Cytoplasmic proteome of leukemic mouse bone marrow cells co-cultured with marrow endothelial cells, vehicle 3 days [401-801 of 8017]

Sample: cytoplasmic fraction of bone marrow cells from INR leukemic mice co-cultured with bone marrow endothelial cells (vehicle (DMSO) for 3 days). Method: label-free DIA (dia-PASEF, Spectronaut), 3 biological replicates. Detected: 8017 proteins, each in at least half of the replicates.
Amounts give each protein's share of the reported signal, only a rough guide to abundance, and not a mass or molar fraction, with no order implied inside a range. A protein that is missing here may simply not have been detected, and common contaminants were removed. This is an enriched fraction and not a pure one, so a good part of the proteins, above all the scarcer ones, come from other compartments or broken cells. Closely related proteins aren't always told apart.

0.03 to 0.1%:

| Gene | Description | Annotated in |
| --- | --- | --- |
| Abce1 | ATP-binding cassette sub-family E member 1 | cytoplasm and mitochondrion |
| Abcf1 | ATP-binding cassette sub-family F member 1 | cytoplasm and nucleus |
| Aco2 | Aconitate hydratase, mitochondrial | mitochondrion |
| Acta1 | Actin, alpha skeletal muscle | cytoplasm and cytoskeleton |
| Actg1 | Actin, cytoplasmic 2 | cytoplasm and cytoskeleton |
| Acy1 | Aminoacylase-1 | cytoplasm |
| Acyp1 | Acylphosphatase-1 |  |
| Adar | Double-stranded RNA-specific adenosine deaminase | cytoplasm and nucleus |
| Adh5 | Alcohol dehydrogenase class-3 | cytoplasm |
| Adi1 | Acireductone dioxygenase | cytoplasm and nucleus |
| Adsl | Adenylosuccinate lyase |  |
| Aimp1 | Aminoacyl tRNA synthase complex-interacting multifunctional protein 1 | nucleus and cytoplasm |
| Ak2 | Adenylate kinase 2, mitochondrial | mitochondrion |
| Ampd2 | AMP deaminase 2 |  |
| Anxa11 | Annexin A11 | cytoplasm and melanosome |
| Anxa7 | Annexin A7 |  |
| Api5 | Apoptosis inhibitor 5 | nucleus and cytoplasm |
| Arcn1 | Coatomer subunit delta | cytoplasm and Golgi |
| Arf4 | ADP-ribosylation factor 4 | Golgi and membrane |
| Arhgap1 | Rho GTPase-activating protein 1 | cytoplasm |
| Arhgef2 | Rho guanine nucleotide exchange factor 2 | cytoplasm and cytoskeleton |
| Arpc1b | Actin-related protein 2/3 complex subunit 1B | cytoplasm and cytoskeleton |
| Ass1 | Argininosuccinate synthase | cytoplasm and cytosol |
| Atp6v1b2 | V-type proton ATPase subunit B, brain isoform | apical cell membrane and melanosome |
| Atp6v1e1 | V-type proton ATPase subunit E 1 | apical cell membrane and cytoplasmic vesicle |
| Atp6v1h | V-type proton ATPase subunit H | cytoplasmic vesicle and clathrin-coated vesicle membrane |
| Atxn10 | Ataxin-10 | cytoplasm and perinuclear region |
| Banf1 | Barrier-to-autointegration factor | nucleus and chromosome |
| Bax | Apoptosis regulator BAX | mitochondrion and cytoplasm |
| Bid | BH3-interacting domain death agonist | cytoplasm and mitochondrion |
| Blmh | Bleomycin hydrolase | cytoplasm and cytoplasmic granule |
| Bola2 | BolA-like protein 2 | cytoplasm and nucleus |
| Bzw1 | eIF5-mimic protein 2 |  |
| Bzw2 | eIF5-mimic protein 1 | cytoplasm |
| Cacybp | Calcyclin-binding protein | nucleus and cytoplasm |
| Calr | Calreticulin | endoplasmic reticulum and cytoplasm |
| Capn1 | Calpain-1 catalytic subunit | cytoplasm and cell membrane |
| Capns1 | Calpain small subunit 1 | cytoplasm and cell membrane |
| Casp8 | Caspase-8 | cytoplasm and nucleus |
| Cbx3 | Chromobox protein homolog 3 | nucleus |
| Cdc42 | Cell division control protein 42 homolog | cell membrane and midbody |
| Cdk1 | Cyclin-dependent kinase 1 | nucleus and cytoplasm |
| Cdk6 | Cyclin-dependent kinase 6 | cytoplasm and nucleus |
| Cdv3 | Protein CDV3 | cytoplasm |
| Chmp4b | Charged multivesicular body protein 4b | cytoplasm and cytosol |
| Clta | Clathrin light chain A | cytoplasmic vesicle membrane and membrane |
| Cmpk1 | UMP-CMP kinase | nucleus and cytoplasm |
| Copa | Coatomer subunit alpha | cytoplasm and Golgi |
| Copb1 | Coatomer subunit beta | cytoplasm and Golgi |
| Copb2 | Coatomer subunit beta' | cytoplasm and cytosol |
| Copg1 | Coatomer subunit gamma-1 | cytoplasm and cytosol |
| Cops3 | COP9 signalosome complex subunit 3 | cytoplasm and nucleus |
| Cops4 | COP9 signalosome complex subunit 4 | cytoplasm and nucleus |
| Cops6 | COP9 signalosome complex subunit 6 | cytoplasm and nucleus |
| Coro1c | Coronin-1C | cell membrane and cell projection |
| Cpne3 | Copine-3 | nucleus and cytoplasm |
| Cpne8 | Copine-8 |  |
| Csde1 | Cold shock domain-containing protein E1 | cytoplasm and stress granule |
| Cstb | Cystatin-B | cytoplasm |
| Dbnl | Drebrin-like protein | cytoplasm and cytoskeleton |
| Dcps | m7GpppX diphosphatase | cytoplasm and nucleus |
| Dctn2 | Dynactin subunit 2 | cytoplasm and cytoskeleton |
| Ddb1 | DNA damage-binding protein 1 | cytoplasm and nucleus |
| Ddx1 | ATP-dependent RNA helicase DDX1 | nucleus and cytoplasm |
| Ddx6 | Probable ATP-dependent RNA helicase DDX6 | cytoplasm and p-body |
| Dhx15 | ATP-dependent RNA helicase DHX15 | nucleus and nucleolus |
| Dnaja2 | DnaJ homolog subfamily A member 2 | membrane |
| Dnm1l | Dynamin-1-like protein | cytoplasm and cytosol |
| Dnpep | Aspartyl aminopeptidase | cytoplasm |
| Dock2 | Dedicator of cytokinesis protein 2 | endomembrane system and cytoplasm |
| Dstn | Destrin |  |
| Dync1h1 | Cytoplasmic dynein 1 heavy chain 1 | cytoplasm and cytoskeleton |
| Ecpas | Proteasome adapter and scaffold protein ECM29 | endoplasmic reticulum and endosome |
| Efhd2 | EF-hand domain-containing protein D2 | membrane raft |
| Eif1a | Eukaryotic translation initiation factor 1A | cytoplasm |
| Eif2a | Eukaryotic translation initiation factor 2A |  |
| Eif2s2 | Eukaryotic translation initiation factor 2 subunit 2 | cytoplasm and cytosol |
| Eif3d | Eukaryotic translation initiation factor 3 subunit D | cytoplasm |
| Eif3e | Eukaryotic translation initiation factor 3 subunit E | cytoplasm and nucleus |
| Eif3g | Eukaryotic translation initiation factor 3 subunit G | cytoplasm and nucleus |
| Eif3h | Eukaryotic translation initiation factor 3 subunit H | cytoplasm |
| Eif3i | Eukaryotic translation initiation factor 3 subunit I | cytoplasm |
| Eif3k | Eukaryotic translation initiation factor 3 subunit K | nucleus and cytoplasm |
| Eif3l | Eukaryotic translation initiation factor 3 subunit L | cytoplasm |
| Eif3m | Eukaryotic translation initiation factor 3 subunit M | cytoplasm |
| Eif4a3 | Eukaryotic initiation factor 4A-III | nucleus and cytoplasm |
| Eif4b | Eukaryotic translation initiation factor 4B |  |
| Eif4e | Eukaryotic translation initiation factor 4E | cytoplasm and p-body |
| Eif4g1 | Eukaryotic translation initiation factor 4 gamma 1 | cytoplasm and nucleus |
| Eif4h | Eukaryotic translation initiation factor 4H | cytoplasm and perinuclear region |
| Eif5 | Eukaryotic translation initiation factor 5 | cytoplasm |
| Eif5b | Eukaryotic translation initiation factor 5B | cytoplasm |
| Elmo1 | Engulfment and cell motility protein 1 | cytoplasm and cell membrane |
| Eloc | Elongin-C | nucleus |
| Eml2 | Echinoderm microtubule-associated protein-like 2 | cytoplasm and cytoskeleton |
| Eno3 | Beta-enolase | cytoplasm |
| Erh | Enhancer of rudimentary homolog | nucleus |
| Ewsr1 | RNA-binding protein EWS | nucleus and cytoplasm |
| Farsa | Phenylalanine--tRNA ligase alpha subunit | cytoplasm |
| Fen1 | Flap endonuclease 1 | nucleus and nucleolus |
| Fermt3 | Fermitin family homolog 3 | cell projection and podosome |
| Ftl1 | Ferritin light chain 1 | cytoplasm and cytoplasmic vesicle |
| Fxr1 | RNA-binding protein FXR1 | cytoplasm and cytoplasmic ribonucleoprotein granule |
| G3bp2 | Ras GTPase-activating protein-binding protein 2 | cytoplasm and stress granule |
| Gcn1 | Stalled ribosome sensor GCN1 | cytoplasm |
| Get3 | ATPase GET3 | cytoplasm and endoplasmic reticulum |
| Glo1 | Lactoylglutathione lyase |  |
| Glod4 | Glyoxalase domain-containing protein 4 | mitochondrion |
| Glrx3 | Glutaredoxin-3 | cytoplasm and cytosol |
| Gltp | Glycolipid transfer protein | cytoplasm |
| Gmps | GMP synthase [glutamine-hydrolyzing] | cytoplasm and cytosol |
| Got1 | Aspartate aminotransferase, cytoplasmic | cytoplasm |
| Got2 | Aspartate aminotransferase, mitochondrial | mitochondrion and cell membrane |
| Grb2 | Growth factor receptor-bound protein 2 | nucleus and cytoplasm |
| Grhpr | Glyoxylate reductase/hydroxypyruvate reductase |  |
| Grk2 | Beta-adrenergic receptor kinase 1 | cytoplasm and cell membrane |
| Gsdmd | Gasdermin-D | cytoplasm and cytosol |
| Gspt1 | Eukaryotic peptide chain release factor GTP-binding subunit ERF3A |  |
| Gstm3 | Glutathione S-transferase Mu 3 | cytoplasm |
| Gyg1 | Glycogenin-1 | cytoplasm and nucleus |
| H1-2 | Histone H1.2 | nucleus and chromosome |
| H2-D1 | H-2 class I histocompatibility antigen, D-B alpha chain | membrane |
| Hars1 | Histidine--tRNA ligase, cytoplasmic | cytoplasm |
| Hdgf | Hepatoma-derived growth factor | nucleus and cytoplasm |
| Hdlbp | Vigilin | cytoplasm and nucleus |
| Hk1 | Hexokinase-1 | mitochondrion and cytoplasm |
| Hkdc1 | Hexokinase HKDC1 | cytoplasm and mitochondrion |
| Hmgcs1 | Hydroxymethylglutaryl-CoA synthase, cytoplasmic | cytoplasm |
| Hnrnpa0 | Heterogeneous nuclear ribonucleoprotein A0 | nucleus |
| Hnrnpm | Heterogeneous nuclear ribonucleoprotein M | nucleus |
| Hnrnpul1 | Heterogeneous nuclear ribonucleoprotein U-like protein 1 | nucleus |
| Hp1bp3 | Heterochromatin protein 1-binding protein 3 | nucleus and chromosome |
| Hpgd | 15-hydroxyprostaglandin dehydrogenase [NAD(+)] | cytoplasm |
| Hspa5 | Endoplasmic reticulum chaperone BiP | endoplasmic reticulum and melanosome |
| Hspd1 | 60 kDa heat shock protein, mitochondrial | mitochondrion |
| Iars1 | Isoleucine--tRNA ligase, cytoplasmic | cytoplasm and cytosol |
| Idi1 | Isopentenyl-diphosphate Delta-isomerase 1 | peroxisome |
| Impa1 | Inositol monophosphatase 1 | cytoplasm |
| Impa2 | Inositol monophosphatase 2 | cytoplasm |
| Inpp5d | Phosphatidylinositol 3,4,5-trisphosphate 5-phosphatase 1 | cytoplasm and cell membrane |
| Ipo5 | Importin-5 | cytoplasm and nucleus |
| Jpt2 | Jupiter microtubule associated homolog 2 | cytoplasm and nucleus |
| Kars1 | Lysine--tRNA ligase | cytoplasm and cytosol |
| Larp1 | La-related protein 1 | cytoplasm and cytoplasmic granule |
| Lgals9 | Galectin-9 | cytoplasm and nucleus |
| Lsm3 | U6 snRNA-associated Sm-like protein LSm3 | nucleus |
| Lsm5 | U6 snRNA-associated Sm-like protein LSm5 | nucleus |
| Luc7l2 | Putative RNA-binding protein Luc7-like 2 | nucleus and nucleoplasm |
| Lypla1 | Acyl-protein thioesterase 1 | cytoplasm and cell membrane |
| Mapk1 | Mitogen-activated protein kinase 1 | cytoplasm and cytoskeleton |
| Mapre1 | Microtubule-associated protein RP/EB family member 1 | cytoplasm and cytoskeleton |
| Mars1 | Methionine--tRNA ligase, cytoplasmic | cytoplasm and cytosol |
| Mat2a | S-adenosylmethionine synthase isoform type-2 |  |
| Mat2b | Methionine adenosyltransferase 2 subunit beta |  |
| Mcm4 | DNA replication licensing factor MCM4 | nucleus and chromosome |
| Mcts1 | Malignant T-cell-amplified sequence 1 | cytoplasm |
| Mogs | Mannosyl-oligosaccharide glucosidase | endoplasmic reticulum |
| Mri1 | Methylthioribose-1-phosphate isomerase | cytoplasm and nucleus |
| Mtap | S-methyl-5'-thioadenosine phosphorylase | cytoplasm and nucleus |
| Mtpn | Myotrophin | cytoplasm and nucleus |
| Myg1 | MYG1 exonuclease | nucleus and nucleoplasm |
| Myh14 | Myosin-14 |  |
| Naa15 | N-alpha-acetyltransferase 15, NatA auxiliary subunit | cytoplasm and nucleus |
| Nasp | Nuclear autoantigenic sperm protein | cytoplasm and nucleus |
| Ncapd2 | Condensin complex subunit 1 | nucleus and cytoplasm |
| Ncf4 | Neutrophil cytosol factor 4 | cytoplasm and cytosol |
| Ndrg1 | Protein NDRG1 | cytoplasm and cytosol |
| Nes | Nestin |  |
| Nherf1 | Na(+)/H(+) exchange regulatory cofactor NHE-RF1 | cytoplasm and apical cell membrane |
| Nmral1 | NmrA-like family domain-containing protein 1 | cytoplasm and perinuclear region |
| Npl | N-acetylneuraminate lyase | cytoplasm |
| Nsfl1c | NSFL1 cofactor p47 | nucleus and Golgi |
| Nsun2 | RNA cytosine C(5)-methyltransferase NSUN2 | nucleus and nucleolus |
| Nt5c | 5'(3')-deoxyribonucleotidase, cytosolic type | cytoplasm |
| Nudt21 | Cleavage and polyadenylation specificity factor subunit 5 | nucleus and cytoplasm |
| Nudt5 | ADP-sugar pyrophosphatase | nucleus |
| Nutf2 | Nuclear transport factor 2 | cytoplasm and cytosol |
| Otub1 | Ubiquitin thioesterase OTUB1 | cytoplasm |
| Padi2 | Protein-arginine deiminase type-2 | cytoplasm |
| Pafah1b1 | Platelet-activating factor acetylhydrolase IB subunit beta | cytoplasm and cytoskeleton |
| Pafah1b2 | Platelet-activating factor acetylhydrolase IB subunit alpha2 | cytoplasm |
| Pafah1b3 | Platelet-activating factor acetylhydrolase IB subunit alpha1 | cytoplasm |
| Pak2 | Serine/threonine-protein kinase PAK 2 | cytoplasm and nucleus |
| Pdap1 | 28 kDa heat- and acid-stable phosphoprotein |  |
| Pdcd5 | Programmed cell death protein 5 |  |
| Pdcd6 | Programmed cell death protein 6 | endoplasmic reticulum and cytoplasmic vesicle |
| Pdcd6ip | Programmed cell death 6-interacting protein | cytoplasm and cytosol |
| Pdia6 | Protein disulfide-isomerase A6 | endoplasmic reticulum and cell membrane |
| Pfas | Phosphoribosylformylglycinamidine synthase | cytoplasm |
| Pfdn1 | Prefoldin subunit 1 |  |
| Pfdn6 | Prefoldin subunit 6 |  |
| Pgm1 | Phosphoglucomutase-1 | cytoplasm |
| Pitpna | Phosphatidylinositol transfer protein alpha isoform | cytoplasm and nucleus |
| Pla2g4a | Cytosolic phospholipase A2 | cytoplasm and Golgi |
| Plcg2 | 1-phosphatidylinositol 4,5-bisphosphate phosphodiesterase gamma-2 | membrane raft |
| Plek | Pleckstrin |  |
| Plin3 | Perilipin-3 | lipid droplet and endosome membrane |
| Ppm1g | Protein phosphatase 1G | nucleus and membrane |
| Ppp1ca | Serine/threonine-protein phosphatase PP1-alpha catalytic subunit | cytoplasm and nucleus |
| Ppp1r7 | Protein phosphatase 1 regulatory subunit 7 | nucleus |
| Ppp2r2a | Serine/threonine-protein phosphatase 2A 55 kDa regulatory subunit B alpha isoform |  |
| Ppp3ca | Protein phosphatase 3 catalytic subunit alpha | cytoplasm and cell membrane |
| Prep | Prolyl endopeptidase | cytoplasm |
| Prkar1a | cAMP-dependent protein kinase type I-alpha regulatory subunit | cell membrane |
| Prmt1 | Protein arginine N-methyltransferase 1 | nucleus and nucleoplasm |
| Psmb10 | Proteasome subunit beta type-10 | cytoplasm and nucleus |
| Psmb6 | Proteasome subunit beta type-6 | cytoplasm and nucleus |
| Psmb8 | Proteasome subunit beta type-8 | cytoplasm and nucleus |
| Psmb9 | Proteasome subunit beta type-9 | cytoplasm and nucleus |
| Psmc2 | 26S proteasome regulatory subunit 7 | cytoplasm |
| Psmc4 | 26S proteasome regulatory subunit 6B | cytoplasm and nucleus |
| Psmd1 | 26S proteasome non-ATPase regulatory subunit 1 |  |
| Psmd12 | 26S proteasome non-ATPase regulatory subunit 12 |  |
| Psmd13 | 26S proteasome non-ATPase regulatory subunit 13 |  |
| Psmd14 | 26S proteasome non-ATPase regulatory subunit 14 |  |
| Psmd2 | 26S proteasome non-ATPase regulatory subunit 2 |  |
| Psmd4 | 26S proteasome non-ATPase regulatory subunit 4 |  |
| Psmd5 | 26S proteasome non-ATPase regulatory subunit 5 |  |
| Psmd6 | 26S proteasome non-ATPase regulatory subunit 6 |  |
| Psmd7 | 26S proteasome non-ATPase regulatory subunit 7 |  |
| Psmd8 | 26S proteasome non-ATPase regulatory subunit 8 |  |
| Psme2 | Proteasome activator complex subunit 2 |  |
| Psme3 | Proteasome activator complex subunit 3 | nucleus and cytoplasm |
| Ptgr1 | Prostaglandin reductase 1 | cytoplasm |
| Ptpa | Serine/threonine-protein phosphatase 2A activator | cytoplasm and nucleus |
| Puf60 | Poly(U)-binding-splicing factor PUF60 | nucleus |
| Pygl | Glycogen phosphorylase, liver form | cytoplasm and cytosol |
| Qars1 | Glutamine--tRNA ligase | cytoplasm and cytosol |
| Qdpr | Dihydropteridine reductase |  |
| Rab11b | Ras-related protein Rab-11B | recycling endosome membrane and cytoplasmic vesicle |
| Rab7a | Ras-related protein Rab-7a | cytoplasmic vesicle and phagosome membrane |
| Rab8a | Ras-related protein Rab-8A | cell membrane and Golgi |
| Rac2 | Ras-related C3 botulinum toxin substrate 2 | cytoplasm and membrane |
| Rad23b | UV excision repair protein RAD23 homolog B | nucleus and cytoplasm |
| Rars1 | Arginine--tRNA ligase, cytoplasmic | cytoplasm and cytosol |
| Rbbp7 | Histone-binding protein RBBP7 | nucleus |
| Rbm27 | RNA-binding protein 27 | cytoplasm and nucleus |
| Rcc2 | Protein RCC2 | nucleus and nucleolus |
| Ripk3 | Receptor-interacting serine/threonine-protein kinase 3 | cytoplasm and cytosol |
| Rpia | Ribose-5-phosphate isomerase |  |
| Rpl23 | Large ribosomal subunit protein uL14 | cytoplasm |
| Rps27 | Small ribosomal subunit protein eS27 | cytoplasm and nucleus |
| Rps29 | Small ribosomal subunit protein uS14 | cytoplasm and cytosol |
| Rps6ka3 | Ribosomal protein S6 kinase alpha-3 | nucleus and cytoplasm |
| Rsu1 | Ras suppressor protein 1 |  |
| Rtcb | RNA-splicing ligase RtcB homolog | nucleus and cytoplasm |
| Sae1 | SUMO-activating enzyme subunit 1 | nucleus |
| Selenbp1 | Methanethiol oxidase | nucleus and cytoplasm |
| Septin9 | Septin-9 | cytoplasm and cytoskeleton |
| Sf1 | Splicing factor 1 | nucleus |
| Sf3b1 | Splicing factor 3B subunit 1 | nucleus |
| Shmt1 | Serine hydroxymethyltransferase, cytosolic | cytoplasm |
| Snrpa1 | U2 small nuclear ribonucleoprotein A' | nucleus |
| Snrpd3 | Small nuclear ribonucleoprotein Sm D3 | cytoplasm and cytosol |
| Snrpe | Small nuclear ribonucleoprotein E | cytoplasm and cytosol |
| Snx1 | Sorting nexin-1 | endosome membrane and Golgi |
| Snx5 | Sorting nexin-5 | endosome and early endosome |
| Sord | Sorbitol dehydrogenase | mitochondrion and cell projection |
| Sptan1 | Spectrin alpha chain, non-erythrocytic 1 | cytoplasm and cytoskeleton |
| Sptbn1 | Spectrin beta chain, non-erythrocytic 1 | cytoplasm and cytoskeleton |
| Srrm1 | Serine/arginine repetitive matrix protein 1 | nucleus |
| Srsf7 | Serine/arginine-rich splicing factor 7 | nucleus and cytoplasm |
| Strap | Serine-threonine kinase receptor-associated protein | cytoplasm and nucleus |
| Sub1 | Activated RNA polymerase II transcriptional coactivator p15 | nucleus |
| Sumo3 | Small ubiquitin-related modifier 3 | cytoplasm and nucleus |
| Tars1 | Threonine--tRNA ligase 1, cytoplasmic | cytoplasm |
| Tmod3 | Tropomodulin-3 | cytoplasm and cytoskeleton |
| Tnpo1 | Transportin-1 | cytoplasm and nucleus |
| Tpd52 | Tumor protein D52 |  |
| Tpm4 | Tropomyosin alpha-4 chain | cytoplasm and cytoskeleton |
| Tpp2 | Tripeptidyl-peptidase 2 | cytoplasm and nucleus |
| Tpt1 | Translationally-controlled tumor protein | cytoplasm |
| Trmt112 | Multifunctional methyltransferase subunit TRM112-like protein | nucleus and nucleoplasm |
| Tuba8 | Tubulin alpha-8 chain | cytoplasm and cytoskeleton |
| Tubb4a | Tubulin beta-4A chain | cytoplasm and cytoskeleton |
| Twf2 | Twinfilin-2 | cytoplasm and cytoskeleton |
| Txnrd1 | Thioredoxin reductase 1, cytoplasmic | cytoplasm |
| U2af1 | Splicing factor U2AF 35 kDa subunit | nucleus |
| U2af2 | Splicing factor U2AF 65 kDa subunit | nucleus |
| Uap1l1 | UDP-N-acetylhexosamine pyrophosphorylase-like protein 1 |  |
| Uba2 | SUMO-activating enzyme subunit 2 | cytoplasm and nucleus |
| Ube2d3 | Ubiquitin-conjugating enzyme E2 D3 | cell membrane and endosome membrane |
| Ube2i | SUMO-conjugating enzyme UBC9 | nucleus and cytoplasm |
| Ube2m | NEDD8-conjugating enzyme Ubc12 |  |
| Ubqln1 | Ubiquilin-1 | nucleus and cytoplasm |
| Uchl3 | Ubiquitin carboxyl-terminal hydrolase isozyme L3 | cytoplasm |
| Uchl5 | Ubiquitin carboxyl-terminal hydrolase isozyme L5 | cytoplasm and nucleus |
| Ugp2 | UTP--glucose-1-phosphate uridylyltransferase | cytoplasm |
| Umps | Uridine 5'-monophosphate synthase |  |
| Usp14 | Ubiquitin carboxyl-terminal hydrolase 14 | cytoplasm and cell membrane |
| Vasp | Vasodilator-stimulated phosphoprotein | cytoplasm and cytoskeleton |
| Vat1 | Synaptic vesicle membrane protein VAT-1 homolog | cytoplasm and mitochondrion |
| Vcl | Vinculin | cell membrane and cell junction |
| Vps35 | Vacuolar protein sorting-associated protein 35 | cytoplasm and membrane |
| Vps4b | Vacuolar protein sorting-associated protein 4B | late endosome membrane |
| Vwa5a | von Willebrand factor A domain-containing protein 5A |  |
| Wars1 | Tryptophan--tRNA ligase, cytoplasmic | cytoplasm |
| Wipf1 | WAS/WASL-interacting protein family member 1 | cytoplasmic vesicle and cytoplasm |
| Xpnpep1 | Xaa-Pro aminopeptidase 1 | cytoplasm and cytosol |
| Xpo1 | Exportin-1 | cytoplasm and nucleus |
| Yars1 | Tyrosine--tRNA ligase, cytoplasmic | cytoplasm and nucleus |
| Ywhah | 14-3-3 protein eta | cytoplasm |
| Ywhaq | 14-3-3 protein theta | cytoplasm |

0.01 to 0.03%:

| Gene | Protein name | Annotated in |
| --- | --- | --- |
| Actl6a | Actin-like protein 6A | nucleus |
| Actr1a | Alpha-centractin | cytoplasm and cytoskeleton |
| Adprh | ADP-ribosylhydrolase ARH1 |  |
| Adss1 | Adenylosuccinate synthetase isozyme 1 | cytoplasm and membrane |
| Aldh16a1 | Aldehyde dehydrogenase family 16 member A1 |  |
| Aldh2 | Aldehyde dehydrogenase, mitochondrial | mitochondrion |
| Ap1b1 | AP-1 complex subunit beta-1 | cytoplasmic vesicle and clathrin-coated vesicle membrane |
| Ap2b1 | AP-2 complex subunit beta | cell membrane and membrane |
| Arid1a | AT-rich interactive domain-containing protein 1A | nucleus |
| Arpc5l | Actin-related protein 2/3 complex subunit 5-like protein | cytoplasm and cytoskeleton |
| Atxn2l | Ataxin-2-like protein | membrane and cytoplasm |
| Bin1 | Myc box-dependent-interacting protein 1 | nucleus and cytoplasm |
| Bin2 | Bridging integrator 2 | cytoplasm and cell projection |
| Birc6 | Dual E2 ubiquitin-conjugating enzyme/E3 ubiquitin-protein ligase BIRC6 | Golgi and endosome |
| Blvra | Biliverdin reductase A | cytoplasm and cytosol |
| Cdk17 | Cyclin-dependent kinase 17 |  |
| Chordc1 | Cysteine and histidine-rich domain-containing protein 1 |  |
| Copg2 | Coatomer subunit gamma-2 | cytoplasm and cytosol |
| Cops2 | COP9 signalosome complex subunit 2 | cytoplasm and nucleus |
| Copz1 | Coatomer subunit zeta-1 | cytoplasm and Golgi |
| Cpne1 | Copine-1 | nucleus and cytoplasm |
| Dctn1 | Dynactin subunit 1 | cytoplasm and cytoskeleton |
| Ddx46 | Probable ATP-dependent RNA helicase DDX46 | nucleus and cajal body |
| Dera | Deoxyribose-phosphate aldolase | cytoplasm and cytoplasmic granule |
| Dnajc8 | DnaJ homolog subfamily C member 8 | nucleus |
| Dnm2 | Dynamin-2 | cytoplasm and cytoskeleton |
| Dpp3 | Dipeptidyl peptidase 3 | cytoplasm and cytosol |
| Drg1 | Developmentally-regulated GTP-binding protein 1 | nucleus and cytoplasm |
| Drg2 | Developmentally-regulated GTP-binding protein 2 | nucleus and cytoplasm |
| Dut | Deoxyuridine 5'-triphosphate nucleotidohydrolase | nucleus |
| Dynlrb1 | Dynein light chain roadblock-type 1 | cytoplasm and cytoskeleton |
| Eef1e1 | Eukaryotic translation elongation factor 1 epsilon-1 | cytoplasm and nucleus |
| Eif1 | Eukaryotic translation initiation factor 1 | cytoplasm |
| Eif4g2 | Eukaryotic translation initiation factor 4 gamma 2 |  |
| Eif6 | Eukaryotic translation initiation factor 6 | cytoplasm and nucleus |
| Ezr | Ezrin | apical cell membrane and cell projection |
| Fbl | rRNA 2'-O-methyltransferase fibrillarin | nucleus and nucleolus |
| Gdi1 | Rab GDP dissociation inhibitor alpha | cytoplasm and Golgi |
| Gpd1l | Glycerol-3-phosphate dehydrogenase 1-like protein | cytoplasm |
| Gsr | Glutathione reductase, mitochondrial | mitochondrion and cytoplasm |
| H2-K1 | H-2 class I histocompatibility antigen, K-B alpha chain | membrane |
| Hnrnpd | Heterogeneous nuclear ribonucleoprotein D0 | nucleus and cytoplasm |
| Hsph1 | Heat shock protein 105 kDa | cytoplasm and nucleus |
| Isyna1 | Inositol-3-phosphate synthase 1 | cytoplasm |
| Jpt1 | Jupiter microtubule associated homolog 1 | nucleus and cytoplasm |
| Lars1 | Leucine--tRNA ligase, cytoplasmic | cytoplasm |
| Lrrc47 | Leucine-rich repeat-containing protein 47 |  |
| Lsp1 | Lymphocyte-specific protein 1 | cell membrane |
| Map1s | Microtubule-associated protein 1S | nucleus and cytoplasm |
| Mapk14 | Mitogen-activated protein kinase 14 | cytoplasm and nucleus |
| Mapk3 | Mitogen-activated protein kinase 3 | cytoplasm and nucleus |
| Mrpl20 | Large ribosomal subunit protein bL20m | mitochondrion |
| Ncf1 | Neutrophil cytosol factor 1 | cytoplasm and cytosol |
| Ncf2 | Neutrophil cytosol factor 2 | cytoplasm |
| Nmt1 | Glycylpeptide N-tetradecanoyltransferase 1 | cytoplasm and cytosol |
| Oxsr1 | Serine/threonine-protein kinase OSR1 | cytoplasm |
| Pcnp | PEST proteolytic signal-containing nuclear protein | nucleus |
| Pdcd10 | Programmed cell death protein 10 | cytoplasm and Golgi |
| Pepd | Xaa-Pro dipeptidase |  |
| Pgp | Glycerol-3-phosphate phosphatase |  |
| Pkn1 | Serine/threonine-protein kinase N1 | cytoplasm and nucleus |
| Ppid | Peptidyl-prolyl cis-trans isomerase D | cytoplasm and nucleus |
| Ppp2r1b | Serine/threonine-protein phosphatase 2A 65 kDa regulatory subunit A beta isoform |  |
| Ppp6c | Serine/threonine-protein phosphatase 6 catalytic subunit | mitochondrion and cytoplasm |
| Prkacb | cAMP-dependent protein kinase catalytic subunit beta | cytoplasm and cell membrane |
| Prpf19 | Pre-mRNA-processing factor 19 | nucleus and nucleoplasm |
| Psmb7 | Proteasome subunit beta type-7 | cytoplasm and nucleus |
| Ptbp3 | Polypyrimidine tract-binding protein 3 |  |
| Ptpmt1 | Phosphatidylglycerophosphatase and protein-tyrosine phosphatase 1 | mitochondrion |
| Pycr3 | Pyrroline-5-carboxylate reductase 3 | cytoplasm |
| Rab1a | Ras-related protein Rab-1A | Golgi and endoplasmic reticulum |
| Rnmt | mRNA cap guanine-N(7) methyltransferase | nucleus |
| Rpl38 | Large ribosomal subunit protein eL38 | cytoplasm |
| RTRAF | RNA transcription, translation and transport factor protein | nucleus and cytoplasm |
| Samsn1 | SAM domain-containing protein SAMSN-1 | nucleus and cytoplasm |
| Sash3 | SAM and SH3 domain-containing protein 3 |  |
| Sec13 | Protein SEC13 homolog | cytoplasmic vesicle and copii-coated vesicle membrane |
| Sec31a | Protein transport protein Sec31A | cytoplasm and cytoplasmic vesicle |
| Septin2 | Septin-2 | cytoplasm and cytoskeleton |
| Septin7 | Septin-7 | cytoplasm and chromosome |
| Sf3b2 | Splicing factor 3B subunit 2 | nucleus |
| Sf3b3 | Splicing factor 3B subunit 3 | nucleus |
| Shmt2 | Serine hydroxymethyltransferase, mitochondrial | mitochondrion and cytoplasm |
| Spr | Sepiapterin reductase | cytoplasm |
| Srp68 | Signal recognition particle subunit SRP68 | cytoplasm and nucleus |
| Srrt | Serrate RNA effector molecule homolog | nucleus and nucleoplasm |
| Stat3 | Signal transducer and activator of transcription 3 | cytoplasm and nucleus |
| Supt6h | Transcription elongation factor SPT6 | nucleus |
| Tcea1 | Transcription elongation factor A protein 1 | nucleus |
| Tln2 | Talin-2 | cytoplasm and cell junction |
| Tnfaip8l2 | Tumor necrosis factor alpha-induced protein 8-like protein 2 | cytoplasm and nucleus |
| Ube2k | Ubiquitin-conjugating enzyme E2 K | cytoplasm |
| Ugdh | UDP-glucose 6-dehydrogenase |  |
| Upf1 | Regulator of nonsense transcripts 1 | cytoplasm and p-body |
| Vav1 | Proto-oncogene vav |  |
| Vps26a | Vacuolar protein sorting-associated protein 26A | cytoplasm and endosome membrane |
| Vta1 | Vacuolar protein sorting-associated protein VTA1 homolog | cytoplasm and endosome membrane |
| Zyx | Zyxin | cytoplasm and cytoskeleton |